# PCBD1 (Pterin-4-alpha-carbinolamine dehydratase) in Equus caballus [A0A9L0RXK6]

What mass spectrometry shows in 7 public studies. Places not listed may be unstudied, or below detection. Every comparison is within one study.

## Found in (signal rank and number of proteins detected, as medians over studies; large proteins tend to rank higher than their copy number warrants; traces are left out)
endometrium	#220 of 2000 (1 study)
articular cartilage	#490 of 3000 (1 study)
yolk sac fluid	#280 of 660 (1 study)
right atrium	#830 of 3900 (2 studies, 470 to 1200)
superficial digital flexor tendon	#1100 of 4600 (1 study)
left atrium	#890 of 3100 (3 studies, 460 to 1100)
deep digital flexor tendon	#1100 of 3900 (1 study)
left ventricle	#1100 of 3600 (2 studies, 660 to 1500)
common digital extensor tendon	#1200 of 3800 (1 study)
right ventricle	#1400 of 4600 (1 study)